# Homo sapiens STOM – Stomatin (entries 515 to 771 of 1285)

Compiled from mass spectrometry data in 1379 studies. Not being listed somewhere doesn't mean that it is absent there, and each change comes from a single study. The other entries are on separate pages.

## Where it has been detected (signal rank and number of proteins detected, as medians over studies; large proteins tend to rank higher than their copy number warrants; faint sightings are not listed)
  air-liquid interface bronchial epithelial cultures (Homo sapiens with Rhinovirus C)	#1000 of 1900 (1 study)
  A549 cells (Homo sapiens with Human adenovirus C serotype 5)	#1800 of 5600 (1 study)
  telencephalic organoids	#1800 of 5900 (1 study)
  U-87 MG cells	#1700 of 5200 (4 studies, 1100 to 3200)
  AC16 cells (Homo sapiens with Severe acute respiratory syndrome coronavirus 2)	#1600 of 4400 (1 study)
  thyroid	#1100 of 2100 (2 studies)
  prostate tumor xenograft	#940 of 1500 (1 study)
  H226 cells	#1400 of 3100 (1 study)
  type 1 skeletal muscle fibers	#1100 of 1900 (1 study)
  UMRC-2 cells	#1200 of 2400 (1 study)
  U2OS cells	#1700 of 4700 (14 studies, middle half 1400 to 2600)
  hTERT-BJ-5ta fibroblasts	#1200 of 2300 (1 study)
  astrocytes	#1600 of 4000 (3 studies, 1500 to 2300)
  LM3 cells	#1800 of 5300 (1 study)
  Calu-3 cells	#2100 of 7400 (2 studies, 1900 to 2400)
  SeAx cells	#1500 of 3500 (1 study)
  type 2 skeletal muscle fibers	#1100 of 1900 (1 study)
  THP-1 cells (Homo sapiens with Semliki Forest virus)	#1800 of 4900 (1 study)
  bone marrow stromal stem cells	#1500 of 3700 (1 study)
  esophagus	#1500 of 3400 (5 studies, 200 to 1800)
  SaOS-2 cells	#1800 of 5400 (2 studies, 1800 to 1900)
  low-grade serous ovarian carcinoma cell lines	#1900 of 5500 (1 study)
  iPSC-derived cardiac cells	#2100 of 6800 (1 study)
  esophageal epithelium	#1300 of 2500 (1 study)
  SF188 cells	#1300 of 2800 (1 study)
  PEO1 cells	#2000 of 6300 (1 study)
  HPDE cells	#1300 of 2500 (1 study)
  renal proximal tubular epithelial cells	#2200 of 7500 (1 study)
  HPAF-II cells	#1100 of 1900 (1 study)
  BLM cells	#2300 of 7700 (1 study)
  H1975 cells	#1400 of 3000 (1 study)
  DU145 cells	#2100 of 6200 (2 studies, 1400 to 2700)
  OCI-AML2 cells	#1900 of 5200 (2 studies, 1500 to 2300)
  H1688 cells	#1200 of 2200 (1 study)
  SK-N-BE(2)-C cells	#1800 of 4700 (1 study)
  SK-BR-3 cells	#2000 of 5600 (3 studies, 1900 to 2200)
  MDA-MB-231-LM2 cells	#2000 of 5600 (1 study)
  SQ20B cells	#1500 of 3200 (1 study)
  outer annulus fibrosus	#1000 of 1500 (1 study)
  dental pulp stem cells	#1800 of 4400 (1 study)
  MDA-MB-468 cells	#2000 of 5600 (5 studies, 1400 to 2700)
  T cells	#1700 of 4000 (5 studies, 190 to 2100)
  HK-2 cells (Homo sapiens with Severe acute respiratory syndrome coronavirus 2)	#1800 of 4300 (1 study)
  umbilical cord blood	#1300 of 2200 (1 study)
  OCI cells	#1400 of 2900 (1 study)
  SCC13 cells	#1800 of 4400 (1 study)
  heart left ventricle	#1500 of 3100 (5 studies, 660 to 1600)
  frontal cortex	#1800 of 4100 (3 studies, 1100 to 2300)
  RMG-1 cells	#1400 of 2500 (1 study)
  cartilage chondrocytes	#1500 of 3100 (1 study)
  HMC3 cells	#2500 of 8100 (2 studies, 1500 to 3500)
  Caki-2 cells	#1600 of 3300 (1 study)
  monocyte-derived dendritic cells	#1300 of 2100 (1 study)
  renal proximal tubular epithelial cells (Homo sapiens with BK polyomavirus)	#2400 of 7500 (1 study)
  anus	#1400 of 2600 (1 study)
  germinal vesicle oocytes	#2200 of 6000 (1 study)
  KURAMOCHI cells	#2000 of 5100 (1 study)
  induced pluripotent stem cells	#2400 of 7300 (13 studies, middle half 2000 to 3800)
  JSQ-3 cells	#1600 of 3300 (1 study)
  mesenchymal stem cells	#2000 of 4800 (4 studies, 200 to 3700)
  osteosarcoma cells	#2400 of 7100 (1 study)
  SW620 cells	#2400 of 6800 (1 study)
  SEM cells	#2600 of 8100 (1 study)
  THP-1 cells (Homo sapiens with Mycobacterium marinum)	#1600 of 3100 (1 study)
  C1R cells	#1400 of 2200 (1 study)
  lymph node	#1300 of 2000 (1 study)
  KM12 cells	#2400 of 6700 (1 study)
  premotor cortex	#1800 of 3700 (1 study)
  NUGC-4 cells	#1400 of 2300 (1 study)
  pancreatic stellate cells	#1900 of 4200 (1 study)
  jejunal enterocytes	#2300 of 6200 (1 study)
  ascending colon	#1400 of 2300 (1 study)
  CD3+ T cells	#1600 of 3100 (1 study)
  Flp-In 293 cells	#2600 of 7700 (1 study)
  BxPC-3 cells	#1400 of 2400 (1 study)
  SK-N-SH cells	#1700 of 3300 (1 study)
  differentiated neural progenitor cells	#2300 of 5900 (1 study)
  RD cells (Homo sapiens with Enterovirus A71)	#1500 of 2600 (1 study)
  1BR3-hTERT cells	#2600 of 7400 (1 study)
  OV81.2 cells	#2600 of 7200 (1 study)
  CD4+ T cells	#2700 of 7700 (2 studies, 1800 to 3500)
  SK-N-BE(2) cells (Homo sapiens with Human alphaherpesvirus 3)	#2300 of 5600 (1 study)
  T24 cells	#2400 of 6400 (2 studies, 1700 to 3100)
  MDA-MB-231 cells	#2000 of 4200 (15 studies, middle half 1100 to 2700)
  lymphoma cell lines	#2900 of 9100 (1 study)
  T47D cells	#2100 of 4800 (7 studies, 1100 to 3200)
  Merkel cell carcinoma xenograft tumor (Homo sapiens with Mus musculus)	#3200 of 11000 (1 study)
  HK-2 cells	#2100 of 4600 (2 studies)
  HUVEC-CS cells	#2400 of 5900 (1 study)
  glioblastoma stem cells	#1700 of 2900 (2 studies, 970 to 2400)
  Ewing sarcoma xenograft tumors (Homo sapiens with Mus musculus)	#2300 of 5600 (1 study)
  OCI-AML3 cells	#2100 of 4300 (3 studies, 1800 to 2600)
  Calu-3 cells (Homo sapiens with Severe acute respiratory syndrome coronavirus 2)	#2700 of 7400 (4 studies, 2000 to 3600)
  temporal lobe	#1900 of 3800 (1 study)
  MIA PaCa-2 cells	#2800 of 7700 (2 studies, 2500 to 3000)
  A431 cells	#2500 of 6200 (2 studies, 1300 to 3600)
  GAMG cells	#2600 of 7000 (2 studies, 2600 to 2700)
  A2780 cells	#2800 of 7600 (2 studies, 1800 to 3700)
  Caco-2 cells (Homo sapiens with Severe acute respiratory syndrome coronavirus 2)	#2300 of 5100 (4 studies, 1200 to 3200)
  induced regulatory T cells	#1900 of 3500 (1 study)
  CaOV3 cells	#2300 of 5000 (1 study)
  ARPE-19 cells	#2600 of 6600 (2 studies, 2400 to 2800)
  occipital cortex	#2000 of 3800 (1 study)
  Hs 578T cells	#2400 of 5600 (2 studies, 2100 to 2700)
  AML cells	#2500 of 6000 (3 studies, 520 to 3200)
  colon organoids	#2700 of 6800 (1 study)
  UPMM2 cells	#1800 of 3000 (1 study)
  fibroblasts (Homo sapiens with human cytomegalovirus)	#2700 of 6600 (1 study)
  Hep3B2.1-7 cells	#2700 of 6600 (1 study)
  SKOV3-IP1 cells	#2600 of 6300 (1 study)
  Huh7 xenograft tumor (Homo sapiens with Mus musculus)	#2200 of 4400 (1 study)
  peripheral blood leukocytes	#2100 of 4100 (1 study)
  HEK293 cells	#2800 of 7100 (25 studies, middle half 2400 to 3600)
  cardiac organoids	#2400 of 5200 (2 studies, 2200 to 2700)
  HFFF2 cells (Homo sapiens with Human betaherpesvirus 5)	#2800 of 6800 (1 study)
  Panc 10.05 cells	#2500 of 5500 (1 study)
  BT-474 cells	#2600 of 5600 (3 studies, 2300 to 2700)
  HCC1937 cells	#2200 of 4100 (1 study)
  myoblasts	#2000 of 3400 (1 study)
  KM12C cells	#2900 of 6800 (1 study)
  CD34+ hematopoietic stem/progenitor cells	#2900 of 7000 (1 study)
  SK-N-SH cells (Homo sapiens with Severe acute respiratory syndrome coronavirus 2)	#2400 of 4600 (1 study)
  myoblasts (Homo sapiens with Zika virus)	#2000 of 3300 (1 study)
  SIG-M5 cells	#2700 of 5800 (1 study)
  fibroblasts (Homo sapiens with Human betaherpesvirus 5)	#2900 of 6900 (1 study)
  HSC-6 cells	#2000 of 3200 (1 study)
  MCF7 and T47D cells	#3000 of 7400 (1 study)
  pancreatic cancer cells	#2200 of 4000 (1 study)
  lymphoblastoid cells	#2200 of 3600 (2 studies, 1800 to 2500)
  iPSC-derived podocytes	#2100 of 3400 (1 study)
  parietal cortex	#2200 of 3700 (1 study)
  AMO-1 cells	#2300 of 3900 (2 studies, 1200 to 3300)
  teratoma	#2100 of 3400 (1 study)
  GSC456 glioblastoma stem cells	#3100 of 7000 (1 study)
  SK-N-SH cells (Homo sapiens with West Nile virus)	#2100 of 3200 (1 study)
  LGG275 astrocytoma cells	#2700 of 5300 (1 study)
  pancreatic duct-like organoids	#2600 of 5200 (2 studies, 1700 to 3600)
  SK-N-SH cells (Homo sapiens with Japanese encephalitis virus)	#2100 of 3200 (1 study)
  AsPC-1 cells	#3000 of 6700 (1 study)
  mammary xenograft tumor (Homo sapiens with Mus musculus)	#3400 of 8300 (1 study)
  dorsolateral prefrontal cortex	#2000 of 2800 (1 study)
  memory T cells	#2800 of 5500 (1 study)
  bone marrow mesenchymal stem cells	#2400 of 4000 (3 studies, 420 to 2400)
  MM.1S cells	#3200 of 7000 (3 studies, 2700 to 5600)
  iPSC-derived neurons	#3100 of 6600 (3 studies, 2400 to 3600)
  glioma stem cells	#3200 of 7000 (3 studies, 1500 to 5200)
  colon goblet cells	#3100 of 6800 (1 study)
  iPSC-derived retinal pigment epithelium	#3300 of 7600 (1 study)
  OVCAR-3 cells	#3500 of 8700 (2 studies, 3500 to 3600)
  embryoid bodies	#2600 of 4700 (1 study)
  NCI-H929 cells	#3500 of 8500 (1 study)
  HPAC cells	#3100 of 6100 (1 study)
  HT-29 cells	#3400 of 7500 (1 study)
  monocyte-derived mature dendritic cells	#2500 of 3800 (1 study)
  K029A cells	#3200 of 6600 (1 study)
  JJN-3 cells	#3700 of 8400 (1 study)
  brain organoids (Homo sapiens with Oropouche virus)	#2900 of 5200 (1 study)
  DKFZ-BT40 cells	#3000 of 5600 (1 study)
  Jurkat cells	#3500 of 7500 (7 studies, 2200 to 4200)
  aortic smooth muscle cells	#2900 of 5300 (1 study)
  SH-SY5Y cells	#3800 of 8600 (4 studies, 790 to 5600)
  HEK293T cells	#3300 of 6700 (22 studies, middle half 2400 to 3900)
  THP-1 macrophages (Homo sapiens with Vaccinia virus)	#3500 of 7200 (1 study)
  SNU-423 cells	#3300 of 6600 (1 study)
  neuroblastoma cells	#2500 of 3800 (1 study)
  monocyte-derived mature dendritic cells (Homo sapiens with Human alphaherpesvirus 2)	#2600 of 3900 (1 study)
  HCT116 cells	#3400 of 6700 (12 studies, middle half 2900 to 3800)
  monocyte-derived mature dendritic cells (Homo sapiens with Human alphaherpesvirus 1)	#2700 of 3900 (1 study)
  SUM159PT cells	#3200 of 5600 (1 study)
  cerebral organoids	#3300 of 5700 (6 studies, 1700 to 3600)
  T2 cells	#3000 of 4700 (1 study)
  HEK293A cells	#2900 of 4400 (1 study)
  OPM-2 cells	#4000 of 8100 (1 study)
  HEK293 Flp-In cells	#4000 of 8400 (1 study)
  SU.86.86 cells	#3900 of 7900 (1 study)
  cancer cell lines	#3700 of 6900 (2 studies, 3600 to 3700)
  RS4;11 cells	#3400 of 5800 (1 study)
  transplanted colon organoids	#3000 of 4700 (1 study)
  T-REx-293 cells	#4200 of 8900 (1 study)
  iPSC-derived myoblasts	#3400 of 5700 (1 study)
  MAST109 cells	#4200 of 8700 (1 study)
  OCI-Ly1 cells	#4000 of 7900 (1 study)
  Ramos cells	#3800 of 6600 (1 study)
  hippocampal graft (Homo sapiens with Mus musculus)	#4100 of 7600 (1 study)
  Mast97 cells	#4400 of 8700 (1 study)
  KCNR cells	#4400 of 8700 (1 study)
  Capan-2 cells	#3400 of 4900 (1 study)
  LP-1 cells	#4400 of 8100 (1 study)
  LM2 cells	#4200 of 7400 (1 study)
  PC-3 cells	#4500 of 8300 (2 studies, 3000 to 6000)
  LS1034 cells	#4400 of 7900 (1 study)
  NALM-6 cells	#4500 of 8100 (1 study)
  NCI-H2030 cells	#4500 of 7900 (1 study)
  LS180 cells	#5400 of 11000 (1 study)
  cortical organoids	#4000 of 6100 (1 study)
  COR-L24 cells	#4900 of 8500 (1 study)
  ovarian clear cell carcinoma cells	#4200 of 6100 (1 study)
  SW480 cells	#4500 of 6900 (1 study)
  DAOY cells	#4500 of 7000 (1 study)
  prostate cancer organoids	#4800 of 7100 (1 study)
  iPSC-derived dopaminergic neurons	#5600 of 8800 (1 study)

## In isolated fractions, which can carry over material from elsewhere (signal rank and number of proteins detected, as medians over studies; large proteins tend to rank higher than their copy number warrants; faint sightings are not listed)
  trophectoderm stem cells, extracellular vesicles	#8 of 2300 (1 study)
  IMR-90 cells, lysosomes	#12 of 1300 (1 study)
  red blood cells, membranes	#11 of 770 (2 studies, 9 to 13)
  KG-1a cells, SMA-resistant membranes	#21 of 2700 (1 study)
  nasal epithelial cells, mucus	#29 of 4000 (1 study)
  vascular smooth muscle cells, extracellular vesicles	#29 of 3900 (1 study)
  red blood cells, membrane vesicles	#11 of 410 (1 study)
  bronchial epithelial cells, mucus	#36 of 4000 (1 study)
  HL-60 cells, SMA-resistant membranes	#22 of 1400 (1 study)
  H1299 cells, nuclear inclusions	#37 of 3300 (1 study)
  A549 cells, late endosomes (Homo sapiens with Influenza A virus)	#55 of 7200 (1 study)
  HUVEC, extracellular matrix deposit	#29 of 1700 (1 study)
  metastatic melanoma tissue, extracellular vesicles	#62 of 6000 (1 study)
  platelets, extracellular vesicles	#25 of 570 (2 studies, 15 to 35)
  OMM2.5 cells, extracellular vesicles	#43 of 1600 (1 study)
  myoblasts, membranes	#63 of 3000 (1 study)
  bone marrow, extracellular vesicles	#36 of 950 (1 study)
  RPMI 8226 cells, cell surface	#66 of 2900 (2 studies, 55 to 78)
  adipocytes, extracellular vesicles	#38 of 920 (1 study)
  NCI-H358 tumoroids, extracellular matrix extract	#65 of 2500 (1 study)
  trophectoderm stem cells, cell surface	#41 of 1000 (1 study)
  HEK293T cells, lysosomes	#68 of 2700 (1 study)
  amniotic fluid, extracellular vesicles	#76 of 3400 (3 studies, 62 to 290)
  MRC-5 cells, extracellular vesicles	#38 of 860 (2 studies, 4 to 73)
  lung, extracellular vesicles	#58 of 1800 (1 study)
  stromal vascular fraction, extracellular vesicles	#28 of 390 (1 study)
  MCF10A cells, extracellular vesicles	#42 of 820 (4 studies, 31 to 99)
  dermal fibroblasts, extracellular matrix	#58 of 1400 (1 study)
  IMR-90 cells, insoluble fraction	#140 of 7300 (1 study)
  C91/PL cells, virions (Homo sapiens with Human T-lymphotropic virus 1)	#76 of 2100 (1 study)
  cerebral cortex, microvessels	#140 of 6100 (1 study)
  milk, extracellular vesicles	#21 of 140 (1 study)
  breast adipose tissue, extracellular vesicles	#85 of 2300 (1 study)
  786-O cells, extracellular vesicles	#49 of 690 (1 study)
  aortic valve, extracellular vesicles	#57 of 900 (1 study)
  foreskin fibroblasts, nucleus	#130 of 4500 (1 study)
  A549 cells, early endosomes (Homo sapiens with Influenza A virus)	#180 of 7400 (1 study)
  placenta, extracellular matrix	#72 of 1100 (1 study)
  T24 cells, extracellular matrix	#68 of 880 (1 study)
  appendix, lysosome-enriched fraction	#110 of 2100 (1 study)
  brain, extracellular vesicles	#120 of 2400 (2 studies)
  PANC-1 cells, extracellular vesicles	#120 of 2500 (1 study)
  cardiac progenitor cells, extracellular vesicles	#75 of 960 (2 studies, 47 to 100)
  melanoma cells, 80S monosomes	#38 of 250 (1 study)
  bronchial epithelial cells, apical secretome	#56 of 500 (1 study)
  platelets, secretome	#110 of 1900 (1 study)
  carotid atherosclerotic plaque, extracellular vesicles	#82 of 980 (2 studies, 66 to 97)
  glomerulus, cellular fraction	#130 of 2300 (1 study)
  cingulate gyrus, sarkosyl-insoluble fraction	#93 of 1100 (1 study)
  trophectoderm stem cells, nanovesicles	#130 of 2100 (1 study)
  myeloma cell lines, cell surface	#83 of 850 (1 study)
  PLB-985 cells, extracellular vesicles (Homo sapiens with Aspergillus fumigatus)	#110 of 1500 (1 study)
  lung fibroblasts, extracellular matrix	#86 of 850 (1 study)
  BxPC-3 cells, extracellular vesicles	#180 of 3600 (2 studies, 120 to 240)
  natural killer cells, extracellular vesicles	#81 of 700 (1 study)
  MRC-5 cells, membranes	#130 of 1800 (2 studies, 65 to 200)